Title: Calsyntenin-3 (CLSTN3) in Homo sapiens

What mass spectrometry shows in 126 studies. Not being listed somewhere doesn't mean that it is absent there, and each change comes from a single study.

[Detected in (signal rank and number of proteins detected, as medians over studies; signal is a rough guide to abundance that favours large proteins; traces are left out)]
  cerebrospinal fluid; rank 290 of 870 (21 studies, middle half 240 to 420)
  aqueous humor; rank 360 of 740 (6 studies, 350 to 520)
  vitreous humor; rank 340 of 640 (3 studies, 290 to 350)
  urine; rank 1000 of 2200 (3 studies, 940 to 1400)
  iPSC-derived cortical neurons; rank 2000 of 4600 (1 study)
  liver metastasis; rank 3100 of 7000 (1 study)
  cortical organoids; rank 2900 of 5500 (2 studies, 2600 to 3200)
  Purkinje cells; rank 2300 of 3400 (1 study)
  iPSC-derived dopaminergic neurons; rank 3800 of 8800 (1 study)
  prefrontal cortex; rank 3900 of 8500 (1 study)
  induced neurons; rank 4200 of 8700 (2 studies, 3200 to 5200)
  iPSC-derived neural cells; rank 4200 of 8300 (1 study)
  midbrain organoids; rank 3700 of 6300 (1 study)
  cerebral cortex; rank 3500 of 5600 (3 studies, 3400 to 3700)
  COR-L24 cells; rank 4400 of 8500 (1 study)
  cerebral organoids; rank 4000 of 6800 (3 studies, 1900 to 4300)
  hippocampal graft (Homo sapiens with Mus musculus); rank 4400 of 7600 (1 study)
  hippocampus; rank 3700 of 5300 (1 study)
  MDA-MB-231 cells; rank 5100 of 9400 (1 study)
  lentoid bodies; rank 5000 of 8700 (1 study)
  white matter; rank 4500 of 6900 (1 study)
  TT cells; rank 5100 of 8100 (1 study)
  breast; rank 4800 of 7300 (1 study)
  iPSC-derived retinal pigment epithelium; rank 5100 of 7600 (1 study)
  BT-20 cells; rank 5300 of 8100 (1 study)
  induced pluripotent stem cells; rank 5000 of 7100 (1 study)
  medulloblastoma; rank 5400 of 8200 (1 study)
  Huh7 cells; rank 6100 of 10000 (2 studies, 5800 to 6400)
  medulloblastoma tumor; rank 5500 of 8300 (1 study)
  iPSC-derived neuronal cells; rank 5300 of 7600 (1 study)

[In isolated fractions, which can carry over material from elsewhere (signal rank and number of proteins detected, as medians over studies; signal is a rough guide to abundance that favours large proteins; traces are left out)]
  NB-19 cells, culture medium; rank 14 of 750 (1 study)
  Kelly cells, culture medium; rank 14 of 690 (1 study)
  HCC4018 cells, culture medium; rank 32 of 1500 (1 study)
  1411H cells, culture medium; rank 48 of 990 (1 study)
  HEK293 cells, culture medium; rank 78 of 1900 (2 studies, 23 to 130)
  HEK293T cells, culture medium; rank 98 of 1600 (1 study)
  H1703 cells, culture medium; rank 100 of 1100 (1 study)
  blood vessel organoids, secretome; rank 83 of 510 (1 study)
  colorectal cancer organoids, culture medium; rank 240 of 3700 (1 study)
  HBEC3-KT cells, culture medium; rank 100 of 460 (1 study)
  NCI-H2081 cells, culture medium; rank 180 of 1400 (1 study)
  SW480 cells, culture medium; rank 320 of 3700 (2 studies, 230 to 420)
  HBEC34-KT cells, culture medium; rank 210 of 1400 (1 study)
  HCC4011 cells, culture medium; rank 180 of 850 (1 study)
  LN-18 cells, culture medium; rank 140 of 510 (1 study)
  RKO cells, culture medium; rank 300 of 2200 (1 study)
  H3255 cells, culture medium; rank 180 of 840 (1 study)
  MDA-MB-231 cells, culture medium; rank 350 of 2700 (3 studies, 260 to 550)
  MDA-MB-468 cells, culture medium; rank 350 of 2400 (1 study)
  LS1034 cells, culture medium; rank 560 of 5700 (1 study)
  LNCaP cells, extracellular vesicles; rank 460 of 3800 (1 study)
  H1975 cells, culture medium; rank 190 of 640 (1 study)
  cerebral organoids, extracellular vesicles; rank 280 of 1300 (1 study)
  iPSC-derived cardiomyocytes, culture medium; rank 320 of 1500 (1 study)
  iPSC-derived astrocytes, culture medium; rank 470 of 3100 (1 study)
  fibroblasts, culture medium; rank 310 of 1300 (1 study)
  brain microvascular endothelial cells, culture medium; rank 350 of 1700 (1 study)
  COLO 205 cells, culture medium; rank 430 of 2200 (1 study)
  MIA PaCa-2 cells, culture medium; rank 470 of 2500 (1 study)
  cerebrospinal fluid, extracellular vesicles; rank 340 of 1300 (1 study)
  colorectal cancer cell lines, culture medium; rank 630 of 4100 (1 study)
  lung cancer cell lines, culture medium; rank 640 of 4100 (1 study)
  glioblastoma cells, culture medium; rank 530 of 2400 (1 study)
  HT-29 cells, culture medium; rank 520 of 2200 (1 study)
  Caco-2 cells, culture medium; rank 570 of 2200 (1 study)
  HCT116 cells, culture medium; rank 630 of 2500 (1 study)
  Expi293F cells, extracellular vesicles; rank 720 of 2900 (1 study)
  HNSCC cell lines, culture medium; rank 870 of 3000 (1 study)
  pancreatic cancer cell lines, culture medium; rank 1000 of 4100 (1 study)
  cancer-associated fibroblasts, culture medium; rank 1100 of 4100 (1 study)

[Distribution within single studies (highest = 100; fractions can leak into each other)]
  HCC1187 cells 100, SK-BR-3 cells 43, BT-549 cells 40, HCC1937 cells 35, down to HCC1569 cells 20
  TALL-104 cells 100, COG-LL-317 cells 46, MOLT-16 cells 41, MOLT-17 cells 36, down to SUP-B15 cells 8
  COR-L24 cells 100, TT cells 61, SU.86.86 cells 34
  NCI-H1975 cells culture medium 100, NCI-H23 cells culture medium 46, NCI-H1437 cells culture medium 16

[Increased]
  gefitinib (48 h) vs untreated, both with control siRNA [human A431 epidermoid carcinoma cells]: 1.3× (n=3)
  ancestral SARS-CoV-2 (7 days) vs UV-inactivated ancestral virus [human Calu-3 lung adenocarcinoma cells]: 1.3× (n=3)
  cortical organoids (IDMA medium) vs undifferentiated iPSCs [10-week cortical organoids differentiated from human induced pluripotent stem cells vs human induced pluripotent stem cells (UCLiOO017-A-1 line)]: quantified only in IDMA organoid (n=3)
  cortical organoids (BrainPhys medium) vs undifferentiated iPSCs [10-week cortical organoids differentiated from human induced pluripotent stem cells vs human induced pluripotent stem cells (UCLiOO017-A-1 line)]: quantified only in BrainPhys organoid (n=3)
  Torin plus ATR inhibitor vs Torin alone [cultured human cells (FamC set)]: 2.2× (n=4)
  Torin plus ATR inhibitor vs Torin alone [cultured human cells (FamB set)]: 2.3× (n=4)
  14 days of differentiation (PBS) vs undifferentiated [human neural stem cells differentiated in culture for 14 days vs human neural stem cells in culture]: 2.4× (n=3)
  WEHI-092 (10 µM, 6 h) vs DMSO [human DLD-1 colorectal cancer cells]: 1.8× (n=5)
  WEHI-092 (6 h) vs DMSO [human DLD-1 colorectal adenocarcinoma cells]: 1.8× (n=5)
  chronic heat stress 39 °C for 4 days vs 37 °C, wild type [human HEK293T cells]: 2.2× (n=3)
  chronic heat stress 39 °C for 4 days vs 37 °C, Hsp90α knockout [human HEK293T cells]: 2.7× (n=3)
  chronic heat stress 39 °C for 4 days vs 37 °C, Hsp90β knockout [human HEK293T cells]: 2.7× (n=3)
  14 days on 2D polystyrene vs day 0 [CD34-positive hematopoietic stem cells from mobilized peripheral blood of healthy donors, expanded in vitro]: 3.7× (n=4)
  10 mM FAC vs untreated [human Huh7 hepatoma cells]: 2.8× (n=4)
  1 mM FAC with copper vs untreated [human Huh7 hepatoma cells]: 1.7× (n=4)
  10 mM FAC with copper vs untreated [human Huh7 hepatoma cells]: 2.4× (n=4)
  Ngn2-induced neurons (18 days) vs hiPSCs [human hiPSC-derived Ngn2-induced neurons vs human hiPSCs]: quantified only in iN neurons (n=2)
  day 1 vs day 0 of neuronal differentiation [H9 human embryonic stem cells differentiating into induced neurons by NGN2 induction]: 3.9× (n=2)
  day 2 vs day 0 of neuronal differentiation [H9 human embryonic stem cells differentiating into induced neurons by NGN2 induction]: 1.5× (n=2)
  day 8 vs day 0 of neuronal differentiation [H9 human embryonic stem cells differentiating into induced neurons by NGN2 induction]: 1.4× (n=2)
  day 10 vs day 0 of neuronal differentiation [H9 human embryonic stem cells differentiating into induced neurons by NGN2 induction]: 1.6× (n=2)
  day 12 vs day 0 of neuronal differentiation [H9 human embryonic stem cells differentiating into induced neurons by NGN2 induction]: 1.6× (n=2)
  9 days of differentiation vs undifferentiated iPSCs [human iPSC-derived NGN2-induced glial-free excitatory neurons (igNeurons) differentiated from iPSCs]: quantified only in Day 9 (n=3)
  day 15 vs day 9 of differentiation [human iPSC-derived NGN2-induced glial-free excitatory neurons (igNeurons) differentiated from iPSCs]: 1.5× (n=3)
  day 40 neurons vs undifferentiated iPSCs [human iPSC-derived NGN2-induced glial-free excitatory neurons (igNeurons) differentiated from iPSCs]: quantified only in Day 40 (n=3)
  day 7 of neuronal induction vs undifferentiated iPSCs [human iPSC-derived cells carrying doxycycline-inducible NGN2, cultured feeder-free]: 4.8× (n=3)
  day 14 of neuronal induction vs undifferentiated iPSCs [human iPSC-derived cells carrying doxycycline-inducible NGN2, cultured feeder-free]: 6× (n=3)
  day 7 of neuronal differentiation vs undifferentiated iPSCs [human KOLF2.1J iPSCs differentiated into neurons in culture]: 2.6× (n=5)
  day 14 of neuronal differentiation vs undifferentiated iPSCs [human KOLF2.1J iPSCs differentiated into neurons in culture]: 2.1× (n=5)
  day 21 of neuronal differentiation vs undifferentiated iPSCs [human KOLF2.1J iPSCs differentiated into neurons in culture]: 3.7× (n=5)
  day 28 of neuronal differentiation vs undifferentiated iPSCs [human KOLF2.1J iPSCs differentiated into neurons in culture]: 3.4× (n=5)
  day 7 of differentiation vs day 0 iPSCs [human Ff-I01 iPSCs differentiated into hepatocyte-like cells in 2D culture]: 1.9× (n=3)
  day 9 of differentiation vs day 0 iPSCs [human Ff-I01 iPSCs differentiated into hepatocyte-like cells in 2D culture]: 3.8× (n=3)
  day 11 of differentiation vs day 0 iPSCs [human Ff-I01 iPSCs differentiated into hepatocyte-like cells in 2D culture]: 6.1× (n=3)
  day 13 of differentiation vs day 0 iPSCs [human Ff-I01 iPSCs differentiated into hepatocyte-like cells in 2D culture]: 13× (n=3); this study has 2 more such comparisons
  day 15 of differentiation vs day 0, wild type [human LUHMES cells differentiated towards neurons in culture]: quantified only in WT day 15 (n=3)
  palbociclib (7 days) vs DMSO [serum-free culture medium of human MDA-MB-231 breast cancer cells]: 1.4× (n=3)
  IL-1β priming vs unprimed [conditioned medium of placenta-derived mesenchymal stromal cells from human donors]: 1.7× (n=3)
  CTCF degradation by IAA (24 h) vs untreated [human SEM B-cell acute lymphoblastic leukemia cells carrying an auxin-inducible degron on CTCF]: 1.4× (n=3)
  differentiation for 10 days vs undifferentiated, wild type [human SH-SY5Y neuroblastoma cells]: quantified only in WT differentiated 10 (n=3)
  DOT1L inhibitor plus EZH2 inhibitor vs DMSO [human SU-DHL-6 diffuse large B cell lymphoma cells]: 1.5× (n=4)
  Nutlin-3a (24 h) vs DMSO, in parental cells [human U2OS osteosarcoma cells]: 2.2× (n=10)
  Nutlin-3a (24 h) vs DMSO, in RFX7 knock-out cells [human U2OS osteosarcoma cells]: 2.2× (n=10)

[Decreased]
  50 µM morphine (24 h) vs untreated [extracellular vesicles released by primary human brain microvascular endothelial cells grown in culture]: 2× (n=3)
  triple-negative breast tumor vs matched adjacent non-tumor tissue [surgically resected breast tissue from patients with triple-negative breast cancer]: 3.6× (n=9)
  subarachnoid hemorrhage vs control [cerebrospinal fluid from human patients]: 1.6× (n=4)
  5 uM alpha-amanitin (24 h) vs DMSO control [secretome (conditioned medium) of human Huh-7 cells]: 2.5× (n=2)
  iPSC 201B7 vs parental dermal fibroblasts [human induced pluripotent stem cells 201B7 vs human dermal fibroblasts HDF1388 in culture]: 2.4× (n=3)
  H1N1 (MOI 5, 48 h) vs mock infection [human iPSC-derived (KOLF2.1J) neurons differentiated for 21 days]: 1.5× (n=3)
  HSV-1 (MOI 0.1, 5 days) vs mock infection [human iPSC-derived (KOLF2.1J) neurons differentiated for 21 days]: 1.8× (n=3)
  HSV-1 (MOI 1, 5 days) vs mock infection [human iPSC-derived (KOLF2.1J) neurons differentiated for 21 days]: 2.7× (n=3)
  12 h after enzymatic dissociation vs undissociated monolayer [human induced pluripotent stem cell-derived retinal pigment epithelium monolayers]: 1.6× (n=3)
  48 h after enzymatic dissociation vs undissociated monolayer [human induced pluripotent stem cell-derived retinal pigment epithelium monolayers]: 1.6× (n=3)
  GRASP55 knockout vs wild type [secreted proteins in culture medium of human WI-26 fibroblasts]: 2.5× (n=4)

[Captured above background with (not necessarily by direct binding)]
  biotinylated glycoproteins vs non-biotinylated background, parental cells [culture medium of human 293T cells]: 14× (n=4)
  biotinylated glycoproteins vs non-biotinylated background, TECPR2 mutant cells [culture medium of human 293T cells]: 32× (n=4)
  PRICKLE2 miniTurboID vs miniTurboID alone [streptavidin pull-downs of biotinylated proteins from human HEK293 T-REx cells expressing miniTurboID-V5]: 3.9× (n=5)
  PRICKLE3 miniTurboID vs miniTurboID alone [streptavidin pull-downs of biotinylated proteins from human HEK293 T-REx cells expressing miniTurboID-V5]: 3.9× (n=5)

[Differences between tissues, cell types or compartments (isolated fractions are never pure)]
  density fraction 4 (endo-lysosomal-enriched EVs) vs fraction 1 (plasma membrane-enriched EVs) [extracellular vesicles isolated by density gradient from postmortem brain tissue of individuals with Alzheimer's disease]: 3.1× higher (n=8)
  milk fat globule membrane fraction vs intact milk fat globules [washed milk fat globules from human breast milk]: 6.3× higher (n=12)
  CAF secretome vs colorectal cancer cell secretome [Homo sapiens culture medium]: 1.7× lower (n=9)
  membrane/organelle fraction vs cytosol, resting cells [Homo sapiens CD4+ T cells]: 2.8× higher (n=3)
  isolated cerebral vessels vs bulk cortical tissue [cortical brain tissue of healthy adult humans]: 2.8× lower (n=4)
  exomeres vs extracellular vesicle pellet, 2D culture [conditioned medium of human DiFi colorectal cancer cells]: quantified only in Exomere 2D (n=3)
  supermeres vs extracellular vesicle pellet, 2D culture [conditioned medium of human DiFi colorectal cancer cells]: quantified only in Supermere 2D (n=3)
  exomeres vs extracellular vesicle pellet, 3D culture [conditioned medium of human DiFi colorectal cancer cells]: 3.1× higher (n=3)
  supermeres vs extracellular vesicle pellet, 3D culture [conditioned medium of human DiFi colorectal cancer cells]: 3.9× higher (n=3)